Title: BBX HMG box transcription factor BBX in Homo sapiens [Q8WY36] (entries 1 to 155 of 311)

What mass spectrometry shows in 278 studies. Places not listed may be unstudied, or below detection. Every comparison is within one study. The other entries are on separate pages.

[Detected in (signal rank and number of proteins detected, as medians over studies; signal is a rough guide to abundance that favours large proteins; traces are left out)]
- KCNR cells; #2000 of 8700 (1 study)
- HLE-B3 cells; #1500 of 4600 (1 study)
- JeKo-1 cells; #1600 of 5500 (1 study)
- D283 Med cells; #2200 of 9600 (1 study)
- Mast97 cells; #2300 of 8700 (1 study)
- MFM223 and MDA-MB-231 cells; #2000 of 6900 (1 study)
- iPSC-derived retinal pigment epithelium; #2200 of 7600 (1 study)
- RC-K8 cells; #2300 of 7800 (1 study)
- MAST109 cells; #2400 of 8700 (1 study)
- T-ALL cells; #2300 of 7500 (1 study)
- pancreatic cancer cells; #2100 of 6300 (1 study)
- HaCaT cells (Homo sapiens with Human alphaherpesvirus 1); #2000 of 5800 (1 study)
- NALM-6 cells; #2400 of 8100 (1 study)
- BT-20 cells; #2600 of 8100 (1 study)
- iPSC-derived cardiomyocytes; #2700 of 8600 (2 studies, 98 to 5300)
- hCMEC/D3 cells; #2200 of 5500 (2 studies, 1000 to 3300)
- OCI-Ly1 cells; #2600 of 7900 (1 study)
- LM2 cells; #2600 of 7400 (1 study)
- JJN-3 cells; #2800 of 8400 (1 study)
- neutrophils; #2200 of 5000 (1 study)
- 1BR3-hTERT cells; #2700 of 7400 (1 study)
- HEK293 Flp-In cells; #3000 of 8400 (1 study)
- T cells; #2400 of 5400 (1 study)
- SUM159PT cells; #2700 of 6400 (3 studies, 2200 to 2700)
- RKO cells; #2800 of 7100 (2 studies, 1600 to 4100)
- pericytes (Homo sapiens with Severe acute respiratory syndrome coronavirus 2); #2700 of 6500 (1 study)
- KM12L4a cells; #2600 of 5600 (1 study)
- U937 cells; #2700 of 6400 (3 studies, 1800 to 4100)
- A549 cells (Homo sapiens with Influenza A virus); #3200 of 8600 (1 study)
- KYSE-270 cells; #3100 of 8300 (1 study)
- HT-1080 cells; #3200 of 8500 (2 studies, 2800 to 3600)
- Flp-In T-REx 293 cells; #3300 of 8300 (1 study)
- MDA-MB-231 cells; #2700 of 5800 (12 studies, middle half 2200 to 3500)
- HFFF2 cells (Homo sapiens with Human betaherpesvirus 5); #3000 of 6800 (1 study)
- LM3 cells; #2600 of 5300 (1 study)
- pericytes (Homo sapiens with Human immunodeficiency virus 1 with Severe acute respiratory syndrome coronavirus 2); #3000 of 6500 (1 study)
- ARPE-19 cells; #3400 of 8300 (1 study)
- HCT-15 cells; #2900 of 5900 (2 studies, 2700 to 3100)
- T24 cells; #3400 of 7700 (2 studies, 2400 to 4400)
- HEK293T cells; #3300 of 7400 (14 studies, middle half 2200 to 4300)
- MDA-MB-231-LM2 cells; #2900 of 5600 (1 study)
- HFFF-TERT fibroblasts (Homo sapiens with human cytomegalovirus); #2900 of 5800 (1 study)
- A549-ACE2 cells; #3100 of 6300 (1 study)
- SEM cells; #3600 of 8100 (1 study)
- MCF7 cells; #3600 of 8300 (5 studies, 2800 to 5300)
- renal proximal tubular epithelial cells (Homo sapiens with BK polyomavirus); #3400 of 7500 (1 study)
- NCI-H929 cells; #3700 of 8500 (1 study)
- fibroblasts (Homo sapiens with Murine respirovirus); #3400 of 7300 (1 study)
- MM.1S cells; #3300 of 7000 (3 studies, 3100 to 4400)
- HAP1 cells; #3400 of 7200 (7 studies, 2900 to 5000)
- HFFF2 cells; #3300 of 6700 (1 study)
- Hs 578T cells; #3000 of 5600 (2 studies, 2500 to 3600)
- SH-SY5Y cells; #3800 of 8700 (7 studies, 2000 to 5500)
- renal proximal tubular epithelial cells; #3500 of 7500 (1 study)
- SK-MEL-28 cells; #4300 of 11000 (1 study)
- HT-29 cells; #3900 of 9100 (3 studies, 2900 to 4600)
- cancer cell lines; #3500 of 7300 (1 study)
- colorectal tumor; #4100 of 10000 (1 study)
- bone marrow plasma cells; #3200 of 5900 (1 study)
- MD55A3 cells; #3700 of 7700 (1 study)
- HMC3 cells; #3800 of 8100 (2 studies, 3500 to 4000)
- N/TERT-1 keratinocytes; #3500 of 6900 (1 study)
- MEL202 R625G-DEG cells; #3800 of 7900 (1 study)
- A549 cells (Homo sapiens with Simian adenovirus Y25 with Severe acute respiratory syndrome coronavirus 2); #3400 of 6400 (1 study)
- luminal progenitor cells; #3200 of 5800 (1 study)
- pericytes; #3400 of 6500 (1 study)
- urothelial cells; #3700 of 7500 (1 study)
- HK-2 cells (Homo sapiens with Severe acute respiratory syndrome coronavirus 2); #2800 of 4300 (1 study)
- tumor; #3400 of 6200 (1 study)
- hTERT RPE-1 cells; #3800 of 7800 (2 studies, 3400 to 4200)
- urothelial cells (Homo sapiens with BK polyomavirus); #3700 of 7500 (1 study)
- A375 cells; #3700 of 7400 (6 studies, 2400 to 4400)
- HCT116 cells; #3600 of 6700 (13 studies, middle half 3200 to 4400)
- KM12C cells; #3600 of 6800 (1 study)
- HFFF-TERT fibroblasts (Homo sapiens with Human betaherpesvirus 5); #3700 of 7000 (2 studies, 3400 to 4000)
- foreskin fibroblasts; #4200 of 9000 (1 study)
- Ishikawa cells; #3600 of 6800 (1 study)
- BT-549 cells; #3900 of 7500 (1 study)
- EBC-1 cells; #3800 of 7100 (1 study)
- Flp-In 293 cells; #3900 of 7700 (1 study)
- cultured breast cell line; #3800 of 6900 (1 study)
- Merkel cell carcinoma xenograft tumor (Homo sapiens with Mus musculus); #4700 of 11000 (1 study)
- MOLT-4 cells; #3400 of 5600 (2 studies, 3000 to 3800)
- DAOY cells; #3800 of 7000 (1 study)
- SW480 cells; #4000 of 7700 (4 studies, 2700 to 5500)
- melanoma cells; #3900 of 7400 (1 study)
- embryonic stem cells; #4500 of 9300 (2 studies, 3900 to 5000)
- A375R cells; #3500 of 5600 (1 study)
- SU.86.86 cells; #4100 of 7900 (1 study)
- HaCaT cells; #4300 of 8400 (3 studies, 1800 to 5600)
- PSN1 cells; #4400 of 8900 (1 study)
- CD4+CCR6+ T cells; #3300 of 5000 (1 study)
- KM12SM cells; #3900 of 6700 (1 study)
- 1321N1 cells; #4900 of 11000 (1 study)
- KBM-7 cells; #4100 of 7500 (1 study)
- NCI-H660 cells; #4600 of 9500 (1 study)
- A549 cells; #4100 of 7400 (13 studies, middle half 3600 to 5000)
- K029A cells; #3900 of 6600 (1 study)
- AMO-1 cells; #3500 of 5300 (1 study)
- A549-ACE2 cells (Homo sapiens with Severe acute respiratory syndrome coronavirus 2); #3900 of 6300 (1 study)
- skin tumor; #3900 of 6500 (1 study)
- T47D cells; #3700 of 5600 (1 study)
- fibroblasts; #4200 of 7500 (2 studies, 3500 to 5000)
- U2OS cells; #4300 of 7600 (7 studies, 3300 to 5900)
- BT-474 cells; #4400 of 7700 (2 studies, 3500 to 5200)
- LS180 cells; #5200 of 11000 (1 study)
- SNU-C5 cells (Homo sapiens with Escherichia coli); #4800 of 9100 (1 study)
- CD34+ hematopoietic stem/progenitor cells; #4200 of 7000 (1 study)
- HEK293 cells; #4400 of 7800 (14 studies, middle half 3600 to 5100)
- Huh7 cells; #4300 of 7400 (3 studies, 3300 to 6700)
- MCF7 and T47D cells; #4300 of 7400 (1 study)
- PC-3 cells; #4400 of 7500 (4 studies, 4000 to 5200)
- QBI-293 cells; #4200 of 7000 (1 study)
- embryoid bodies; #5000 of 9500 (1 study)
- fibroblasts (Homo sapiens with human cytomegalovirus); #4100 of 6600 (1 study)
- lymphoma cell lines; #4900 of 9100 (1 study)
- prostate cancer cells; #4300 of 7100 (3 studies, 1200 to 4300)
- OV231 cells; #4400 of 7200 (1 study)
- DLD-1 cells; #4900 of 8900 (3 studies, 3700 to 5500)
- SNU-C5 cells; #4600 of 8000 (1 study)
- U-87 MG cells; #4600 of 7900 (2 studies, 3800 to 5300)
- SK-MEL-2 cells; #4200 of 6600 (1 study)
- OVCAR-3 cells; #4900 of 8700 (2 studies, 3600 to 6100)
- MDA-MB-468 cells; #4700 of 8200 (2 studies, 3900 to 5600)
- OPM-2 cells; #4700 of 8100 (1 study)
- TIG-3 cells; #4300 of 6700 (1 study)
- LNCaP cells; #4600 of 7600 (2 studies, 4300 to 4900)
- KM12 cells; #4300 of 6700 (1 study)
- pancreatic neuroendocrine neoplasm; #4400 of 7000 (1 study)
- U1 cells (Homo sapiens with Human immunodeficiency virus 1); #4300 of 6400 (1 study)
- OV81.2 cells; #4500 of 7200 (1 study)
- blood outgrowth endothelial cells; #4900 of 8300 (1 study)
- HL-60 cells; #4100 of 5900 (1 study)
- CD4+ T cells; #4700 of 7700 (2 studies, 4000 to 5500)
- SW1990 cells; #4500 of 7000 (1 study)
- Calu-3 cells; #4600 of 7400 (2 studies, 4100 to 5100)
- iPSC-derived neuronal cells; #4700 of 7600 (1 study)
- Jurkat cells; #4900 of 8100 (4 studies, 3700 to 4900)
- A431 cells; #4900 of 8000 (2 studies, 4600 to 5100)
- K562 cells; #4900 of 8200 (3 studies, 4100 to 5800)
- WM239A cells; #4600 of 7100 (1 study)
- mesenchymal stem cells; #4600 of 7200 (2 studies)
- HPAC cells; #4300 of 6100 (1 study)
- brain endothelial cells; #5100 of 8500 (1 study)
- mammary xenograft tumor (Homo sapiens with Mus musculus); #5000 of 8100 (1 study)
- T-REx-293 cells; #5200 of 8900 (1 study)
- MCF10A cells; #4700 of 7200 (3 studies, 3100 to 4900)
- A2780 cells; #4800 of 7600 (2 studies, 4400 to 5200)
- iPSC-derived neural cells; #5000 of 8300 (1 study)
- SNU-423 cells; #4500 of 6600 (1 study)
- Calu-3 cells (Homo sapiens with Severe acute respiratory syndrome coronavirus 2); #4800 of 7400 (3 studies, 4700 to 5300)
- IMR-90 cells; #4900 of 7500 (1 study)
- HepG2 cells; #5000 of 7700 (4 studies, 3700 to 5700)
- OVCAR-8 cells; #4600 of 6600 (1 study)
- induced pluripotent stem cells; #5200 of 8400 (2 studies, 4300 to 6100)